## Ribonucleotide reductase regulatory subunit M2 (RRM2) in Bos taurus

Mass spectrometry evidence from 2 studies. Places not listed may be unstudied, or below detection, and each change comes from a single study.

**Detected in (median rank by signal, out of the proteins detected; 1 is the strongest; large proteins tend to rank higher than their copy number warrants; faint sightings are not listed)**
* MDBK cells; rank 1200 of 3100 (1 study)
* MDBK cells (Bos taurus with Caprine alphaherpesvirus 1); rank 1400 of 3100 (1 study)

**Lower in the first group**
* conventional differentiation medium vs undifferentiated myoblasts in myoblast medium [primary bovine myoblast lines derived from skeletal muscle and expanded in culture]: 2.4-fold (n=2)